**Tb927.5.1880 (Ecotin-like protein 2) in Trypanosoma brucei**

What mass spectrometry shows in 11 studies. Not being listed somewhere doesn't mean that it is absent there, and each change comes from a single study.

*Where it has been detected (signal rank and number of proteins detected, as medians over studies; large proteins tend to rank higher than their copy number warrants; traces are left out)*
  bloodstream-form parasites (Trypanosoma brucei brucei with Mus musculus): rank 280 of 5300 (1 study)
  bloodstream form: rank 920 of 3900 (1 study)
  cultured cells: rank 1000 of 3500 (7 studies, 570 to 1300)

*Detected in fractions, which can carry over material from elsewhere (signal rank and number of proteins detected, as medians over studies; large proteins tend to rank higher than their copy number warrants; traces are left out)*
  cultured cells, mitochondria-enriched fraction: rank 740 of 3000 (1 study)

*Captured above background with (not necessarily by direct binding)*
  streptavidin pull-downs from soluble fraction of Trypanosoma brucei procyclic cells | Y14-TurboID pull-down vs parental control | quantified only in Y14 (n=2)